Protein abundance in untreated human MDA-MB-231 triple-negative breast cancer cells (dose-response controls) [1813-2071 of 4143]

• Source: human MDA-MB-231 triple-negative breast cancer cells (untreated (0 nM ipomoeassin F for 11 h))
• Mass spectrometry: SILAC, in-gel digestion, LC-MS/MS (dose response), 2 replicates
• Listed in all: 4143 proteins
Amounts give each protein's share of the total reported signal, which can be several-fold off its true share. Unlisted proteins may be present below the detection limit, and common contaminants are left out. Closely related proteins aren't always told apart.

• ATAD3B – ATPase family AAA domain-containing protein 3B; 22 ppm
• ELP1 – Elongator complex protein 1; 22 ppm
• AP3M1 – AP-3 complex subunit mu-1; 22 ppm
• NUP98 – Nuclear pore complex protein Nup98-Nup96; 22 ppm
• ARL8A – ADP-ribosylation factor-like protein 8A; 22 ppm
• RFTN1 – Raftlin; 22 ppm
• DERA – Deoxyribose-phosphate aldolase; 21 ppm
• TMED4 – Transmembrane emp24 domain-containing protein 4; 21 ppm
• AGFG1 – Arf-GAP domain and FG repeat-containing protein 1; 21 ppm
• CDH19 – Cadherin-19; 21 ppm, found in 1 of 2
• MMP24OS – Protein MMP24OS; 21 ppm
• CCDC6 – Coiled-coil domain-containing protein 6; 21 ppm
• CD74 – HLA class II histocompatibility antigen gamma chain; 21 ppm
• HAGH – Hydroxyacylglutathione hydrolase, mitochondrial; 21 ppm
• PPP6C – Serine/threonine-protein phosphatase 6 catalytic subunit; 21 ppm
• DR1 – Protein Dr1; 21 ppm
• QNG1 – Queuosine 5'-phosphate N-glycosylase/hydrolase; 21 ppm
• PBK – Lymphokine-activated killer T-cell-originated protein kinase; 21 ppm
• GPRC5A – Retinoic acid-induced protein 3; 21 ppm
• NDUFA4 – Cytochrome c oxidase subunit NDUFA4; 21 ppm
• LNPEP – Leucyl-cystinyl aminopeptidase; 21 ppm
• KIF11 – Kinesin-like protein KIF11; 21 ppm
• PMPCB – Mitochondrial-processing peptidase subunit beta; 21 ppm
• MAGT1 – Dolichyl-diphosphooligosaccharide--protein glycosyltransferase subunit MAGT1; 21 ppm
• SNX5 – Sorting nexin-5; 21 ppm
• RAB34 – Ras-related protein Rab-34; 21 ppm
• PPIF – Peptidyl-prolyl cis-trans isomerase F, mitochondrial; 21 ppm
• HYPK – Huntingtin-interacting protein K; 21 ppm
• UNC13D – Protein unc-13 homolog D; 21 ppm
• NENF – Neudesin; 21 ppm
• SRA1 – Steroid receptor RNA activator 1; 21 ppm
• TSNAX – Translin-associated protein X; 21 ppm
• MRPL47 – Large ribosomal subunit protein uL29m; 21 ppm
• RAB35 – Ras-related protein Rab-35; 21 ppm
• MND1 – Meiotic nuclear division protein 1 homolog; 21 ppm
• PRPF40A – Pre-mRNA-processing factor 40 homolog A; 21 ppm
• CMBL – Carboxymethylenebutenolidase homolog; 21 ppm
• IVD – Isovaleryl-CoA dehydrogenase, mitochondrial; 21 ppm
• CLIP1 – CAP-Gly domain-containing linker protein 1; 21 ppm
• MRPL22 – Large ribosomal subunit protein uL22m; 21 ppm
• EXOSC5 – Exosome complex component RRP46; 21 ppm
• GTF2I – General transcription factor II-I; 21 ppm
• LIMS1/LIMS2 – LIM and senescent cell antigen-like-containing domain protein 1; 21 ppm
• LACTB2 – Endoribonuclease LACTB2; 21 ppm
• BCL2L1 – Bcl-2-like protein 1; 21 ppm
• CEP170 – Centrosomal protein of 170 kDa; 21 ppm
• SAR1B – Small COPII coat GTPase SAR1B; 21 ppm
• RCN2 – Reticulocalbin-2; 21 ppm
• BID – BH3-interacting domain death agonist; 21 ppm
• TMED1 – Transmembrane emp24 domain-containing protein 1; 20 ppm
• ATOX1 – Copper transport protein ATOX1; 20 ppm
• CPPED1 – Serine/threonine-protein phosphatase CPPED1; 20 ppm
• DCXR – L-xylulose reductase; 20 ppm
• HMGN4 – High mobility group nucleosome-binding domain-containing protein 4; 20 ppm
• PYM1 – Partner of Y14 and mago; 20 ppm
• CIAO1 – Probable cytosolic iron-sulfur protein assembly protein CIAO1; 20 ppm
• EMC1 – ER membrane protein complex subunit 1; 20 ppm
• PNO1 – RNA-binding protein PNO1; 20 ppm
• OARD1 – ADP-ribose glycohydrolase OARD1; 20 ppm
• CBX5 – Chromobox protein homolog 5; 20 ppm
• SPRY4 – Protein sprouty homolog 4; 20 ppm
• ZNRD2 – Protein ZNRD2; 20 ppm
• RTF2 – Replication termination factor 2; 20 ppm
• SETD7 – Histone-lysine N-methyltransferase SETD7; 20 ppm
• DCK – Deoxycytidine kinase; 20 ppm
• NDUFA10 – NADH dehydrogenase [ubiquinone] 1 alpha subcomplex subunit 10, mitochondrial; 20 ppm
• SH3KBP1 – SH3 domain-containing kinase-binding protein 1; 20 ppm
• RELA – Transcription factor p65; 20 ppm
• ASPH – Aspartyl/asparaginyl beta-hydroxylase; 20 ppm
• SZRD1 – SUZ RNA-binding domain-containing; 20 ppm
• NIFK – MKI67 FHA domain-interacting nucleolar phosphoprotein; 20 ppm
• C11orf68 – UPF0696 protein C11orf68; 20 ppm
• ARHGAP29 – Rho GTPase-activating protein 29; 20 ppm
• TM9SF3 – Transmembrane 9 superfamily member 3; 20 ppm
• SCAMP1 – Secretory carrier-associated membrane protein 1; 20 ppm
• ECI1 – Enoyl-CoA delta isomerase 1, mitochondrial; 20 ppm
• MRPL39 – Large ribosomal subunit protein mL39; 20 ppm
• CEP63 – Centrosomal protein of 63 kDa; 20 ppm
• MMGT1 – ER membrane protein complex subunit 5; 20 ppm
• RRP15 – RRP15-like protein; 20 ppm
• NUP133 – Nuclear pore complex protein Nup133; 20 ppm
• TRAPPC3 – Trafficking protein particle complex subunit 3; 20 ppm
• STAMBP – STAM-binding protein; 20 ppm
• C12orf57 – Protein C10; 20 ppm
• TCOF1 – Treacle protein; 19 ppm
• NDUFA8 – NADH dehydrogenase [ubiquinone] 1 alpha subcomplex subunit 8; 19 ppm
• HTATSF1 – 17S U2 SnRNP complex component HTATSF1; 19 ppm
• MRPS28 – Small ribosomal subunit protein bS1m; 19 ppm
• TBRG4 – FAST kinase domain-containing protein 4; 19 ppm
• DCTPP1 – dCTP pyrophosphatase 1; 19 ppm
• VPS36 – Vacuolar protein-sorting-associated protein 36; 19 ppm, found in 1 of 2
• CCDC178 – Coiled-coil domain-containing protein 178; 19 ppm
• FAF1 – FAS-associated factor 1; 19 ppm
• CNPY3 – Protein canopy homolog 3; 19 ppm
• PHPT1 – 14 kDa phosphohistidine phosphatase; 19 ppm
• DNMBP – Dynamin-binding protein; 19 ppm
• EMC7 – Endoplasmic reticulum membrane protein complex subunit 7; 19 ppm
• TIMM10 – Mitochondrial import inner membrane translocase subunit Tim10; 19 ppm
• ARMCX3 – Armadillo repeat-containing X-linked protein 3; 19 ppm
• MAX – Protein max; 19 ppm
• ACACA – Acetyl-CoA carboxylase 1; 19 ppm
• SEPHS1 – Selenide, water dikinase 1; 19 ppm
• FTL – Ferritin light chain; 19 ppm
• BOP1 – Ribosome biogenesis protein BOP1; 19 ppm
• CRTAP – Cartilage-associated protein; 19 ppm
• UMPS – Uridine 5'-monophosphate synthase; 19 ppm
• MRPL9 – Large ribosomal subunit protein bL9m; 19 ppm
• CSNK1A1 – Casein kinase I isoform alpha; 19 ppm
• PELO – Protein pelota homolog; 19 ppm
• STT3A – Dolichyl-diphosphooligosaccharide--protein glycosyltransferase subunit STT3A; 19 ppm
• CHMP3 – Charged multivesicular body protein 3; 19 ppm
• SARS2 – Serine--tRNA ligase, mitochondrial; 19 ppm
• RIPK1 – Receptor-interacting serine/threonine-protein kinase 1; 19 ppm
• PPP1R2/PPP1R2B – Protein phosphatase inhibitor 2; 19 ppm
• KIF4A – Chromosome-associated kinesin KIF4A; 19 ppm
• THYN1 – Thymocyte nuclear protein 1; 19 ppm
• BST2 – Bone marrow stromal antigen 2; 19 ppm
• ACYP2 – Acylphosphatase-2; 19 ppm
• THEM6 – Protein THEM6; 19 ppm
• QTRT1 – Queuine tRNA-ribosyltransferase catalytic subunit 1; 19 ppm
• WFS1 – Wolframin; 19 ppm
• H6PD – GDH/6PGL endoplasmic bifunctional protein; 19 ppm
• NT5C3A – Cytosolic 5'-nucleotidase 3A; 19 ppm
• MRPS18B – Small ribosomal subunit protein mS40; 19 ppm
• LRRC20 – Leucine-rich repeat-containing protein 20; 19 ppm
• RMDN1 – Regulator of microtubule dynamics protein 1; 19 ppm
• RBM17 – Splicing factor 45; 19 ppm
• PPAT – Amidophosphoribosyltransferase; 19 ppm
• LANCL2 – LanC-like protein 2; 19 ppm
• UTP18 – U3 small nucleolar RNA-associated protein 18 homolog; 19 ppm
• CCDC12 – Coiled-coil domain-containing protein 12; 18 ppm
• ICAM1 – Intercellular adhesion molecule 1; 18 ppm
• SLTM – SAFB-like transcription modulator; 18 ppm
• ALDH16A1 – Aldehyde dehydrogenase family 16 member A1; 18 ppm
• TCEAL5/TCEAL3/TCEAL6 – Transcription elongation factor A protein-like 5; 18 ppm
• PURB – Transcriptional regulator protein Pur-beta; 18 ppm
• CEP97 – Centrosomal protein of 97 kDa; 18 ppm, found in 1 of 2
• GSTM2 – Glutathione S-transferase Mu 2; 18 ppm
• RER1 – Protein RER1; 18 ppm, found in 1 of 2
• BAD – Bcl2-associated agonist of cell death; 18 ppm
• QKI – KH domain-containing RNA-binding protein QKI; 18 ppm
• NOP16 – Nucleolar protein 16; 18 ppm
• CTNNBL1 – Beta-catenin-like protein 1; 18 ppm
• PSME4 – Proteasome activator complex subunit 4; 18 ppm
• AP2A2 – AP-2 complex subunit alpha-2; 18 ppm
• NUP54 – Nucleoporin p54; 18 ppm
• RAB13 – Ras-related protein Rab-13; 18 ppm
• PEF1 – Peflin; 18 ppm
• CCDC88A – Girdin; 18 ppm
• POR – NADPH--cytochrome P450 reductase; 18 ppm
• ERLIN1 – Erlin-1; 18 ppm
• POLDIP2 – Polymerase delta-interacting protein 2; 18 ppm
• NDUFS8 – NADH dehydrogenase [ubiquinone] iron-sulfur protein 8, mitochondrial; 18 ppm
• COA4 – Cytochrome c oxidase assembly factor 4 homolog, mitochondrial; 18 ppm
• DDX18 – ATP-dependent RNA helicase DDX18; 18 ppm
• GLG1 – Golgi apparatus protein 1; 18 ppm
• ZC3H14 – Zinc finger CCCH domain-containing protein 14; 18 ppm
• PHYHD1 – Phytanoyl-CoA dioxygenase domain-containing protein 1; 18 ppm
• MRPL40 – Large ribosomal subunit protein mL40; 18 ppm
• PVR – Poliovirus receptor; 18 ppm
• COPG2 – Coatomer subunit gamma-2; 18 ppm
• PRNP – Major prion protein; 18 ppm
• DPY30 – Protein dpy-30 homolog; 18 ppm
• MAD2L1 – Mitotic spindle assembly checkpoint protein MAD2A; 18 ppm
• DDX19A/DDX19B – ATP-dependent RNA helicase DDX19A; 18 ppm
• ZNF326 – DBIRD complex subunit ZNF326; 18 ppm
• NIT1 – Deaminated glutathione amidase; 18 ppm
• DDX56 – Probable ATP-dependent RNA helicase DDX56; 18 ppm
• MAPK3 – Mitogen-activated protein kinase 3; 18 ppm
• UFC1 – Ubiquitin-fold modifier-conjugating enzyme 1; 18 ppm
• CCDC73 – Coiled-coil domain-containing protein 73; 18 ppm
• NUP155 – Nuclear pore complex protein Nup155; 18 ppm
• MCRIP1 – Mapk-regulated corepressor-interacting protein 1; 18 ppm
• TSR1 – Pre-rRNA-processing protein TSR1 homolog; 18 ppm
• PCLAF – PCNA-associated factor; 18 ppm
• MRPL48 – Large ribosomal subunit protein mL48; 18 ppm
• NDUFS6 – NADH dehydrogenase [ubiquinone] iron-sulfur protein 6, mitochondrial; 17 ppm
• DDRGK1 – DDRGK domain-containing protein 1; 17 ppm
• MED20 – Mediator of RNA polymerase II transcription subunit 20; 17 ppm
• GNL1 – Guanine nucleotide-binding protein-like 1; 17 ppm
• IPO9 – Importin-9; 17 ppm
• CDK2 – Cyclin-dependent kinase 2; 17 ppm
• SF3B6 – Splicing factor 3B subunit 6; 17 ppm
• CDK5 – Cyclin-dependent kinase 5; 17 ppm
• UBE2V2 – Ubiquitin-conjugating enzyme E2 variant 2; 17 ppm
• KYAT3 – Kynurenine--oxoglutarate transaminase 3; 17 ppm
• UBTF – Nucleolar transcription factor 1; 17 ppm
• TRA2A – Transformer-2 protein homolog alpha; 17 ppm
• KPNA1 – Importin subunit alpha-5; 17 ppm
• NAXE – NAD(P)H-hydrate epimerase; 17 ppm
• ZFPL1 – Zinc finger protein-like 1; 17 ppm
• RAB22A – Ras-related protein Rab-22A; 17 ppm
• GCC2 – GRIP and coiled-coil domain-containing protein 2; 17 ppm, found in 1 of 2
• NDUFS2 – NADH dehydrogenase [ubiquinone] iron-sulfur protein 2, mitochondrial; 17 ppm
• NDUFB9 – NADH dehydrogenase [ubiquinone] 1 beta subcomplex subunit 9; 17 ppm
• MRPL49 – Large ribosomal subunit protein mL49; 17 ppm
• LONP1 – Lon protease homolog, mitochondrial; 17 ppm
• EML2 – Echinoderm microtubule-associated protein-like 2; 17 ppm
• MYL9 – Myosin regulatory light polypeptide 9; 17 ppm
• THOC7 – THO complex subunit 7; 17 ppm
• DDX27 – Probable ATP-dependent RNA helicase DDX27; 17 ppm
• NUP35 – Nucleoporin NUP35; 17 ppm
• CRYZL1 – Quinone oxidoreductase-like protein 1; 17 ppm
• SEC61G – Protein transport protein Sec61 subunit gamma; 17 ppm
• PDLIM4 – PDZ and LIM domain protein 4; 17 ppm
• NDUFS7 – NADH dehydrogenase [ubiquinone] iron-sulfur protein 7, mitochondrial; 17 ppm
• PPP6R3 – Serine/threonine-protein phosphatase 6 regulatory subunit 3; 17 ppm
• CMC1 – COX assembly mitochondrial protein homolog; 17 ppm
• PPP1R13L – RelA-associated inhibitor; 17 ppm
• MED17 – Mediator of RNA polymerase II transcription subunit 17; 17 ppm
• ALAD – Delta-aminolevulinic acid dehydratase; 17 ppm
• NOL3 – Nucleolar protein 3; 17 ppm
• UBE2T – Ubiquitin-conjugating enzyme E2 T; 17 ppm
• MVB12A – Multivesicular body subunit 12A; 17 ppm
• PFN2 – Profilin-2; 17 ppm
• DDX47 – Probable ATP-dependent RNA helicase DDX47; 17 ppm
• TBL1XR1 – F-box-like/WD repeat-containing protein TBL1XR1; 17 ppm
• SCAMP2 – Secretory carrier-associated membrane protein 2; 17 ppm
• CDCA8 – Borealin; 17 ppm
• ADISSP – Adipose-secreted signaling protein; 17 ppm
• NAE1 – NEDD8-activating enzyme E1 regulatory subunit; 17 ppm
• IDI1 – Isopentenyl-diphosphate Delta-isomerase 1; 17 ppm
• SNAPIN – SNARE-associated protein Snapin; 17 ppm
• POLR1G – DNA-directed RNA polymerase I subunit RPA34; 17 ppm
• TIGAR – Fructose-2,6-bisphosphatase TIGAR; 17 ppm
• IFIT2 – Interferon-induced protein with tetratricopeptide repeats 2; 16 ppm
• RRP12 – RRP12-like protein; 16 ppm
• GPN1 – GPN-loop GTPase 1; 16 ppm
• MCCC2 – Methylcrotonoyl-CoA carboxylase beta chain, mitochondrial; 16 ppm
• GADD45GIP1 – Large ribosomal subunit protein mL64; 16 ppm
• AHCYL1 – S-adenosylhomocysteine hydrolase-like protein 1; 16 ppm
• THUMPD1 – THUMP domain-containing protein 1; 16 ppm
• ZC3H15 – Zinc finger CCCH domain-containing protein 15; 16 ppm
• NUP214 – Nuclear pore complex protein Nup214; 16 ppm
• LAGE3 – EKC/KEOPS complex subunit LAGE3; 16 ppm
• MRPL46 – Large ribosomal subunit protein mL46; 16 ppm
• ITPK1 – Inositol-tetrakisphosphate 1-kinase; 16 ppm
• CISD1 – CDGSH iron-sulfur domain-containing protein 1; 16 ppm
• CHMP6 – Charged multivesicular body protein 6; 16 ppm
• DCTN3 – Dynactin subunit 3; 16 ppm
• NTPCR – Cancer-related nucleoside-triphosphatase; 16 ppm
• THOC6 – THO complex subunit 6; 16 ppm
• HSP90AB4P – Putative heat shock protein HSP 90-beta 4; 16 ppm
• STT3B – Dolichyl-diphosphooligosaccharide--protein glycosyltransferase subunit STT3B; 16 ppm
• DDX42 – ATP-dependent RNA helicase DDX42; 16 ppm
• OGT – UDP-N-acetylglucosamine--peptide N-acetylglucosaminyltransferase 110 kDa subunit; 16 ppm
• IGF2BP2 – Insulin-like growth factor 2 mRNA-binding protein 2; 16 ppm
• USP10 – Ubiquitin carboxyl-terminal hydrolase 10; 16 ppm
• SYPL1 – Synaptophysin-like protein 1; 16 ppm
• ARPC1A – Actin-related protein 2/3 complex subunit 1A; 16 ppm
• CGGBP1 – CGG triplet repeat-binding protein 1; 16 ppm
• MTHFS – 5-formyltetrahydrofolate cyclo-ligase; 16 ppm
• LSS – Lanosterol synthase; 16 ppm
• CCDC86 – Coiled-coil domain-containing protein 86; 16 ppm
• UBE2G2 – Ubiquitin-conjugating enzyme E2 G2; 16 ppm
• IDH2 – Isocitrate dehydrogenase [NADP], mitochondrial; 16 ppm
• SIPA1L3 – Signal-induced proliferation-associated 1-like protein 3; 16 ppm
• CNOT9 – CCR4-NOT transcription complex subunit 9; 16 ppm
• TRMT6 – tRNA (adenine(58)-N(1))-methyltransferase non-catalytic subunit TRM6; 16 ppm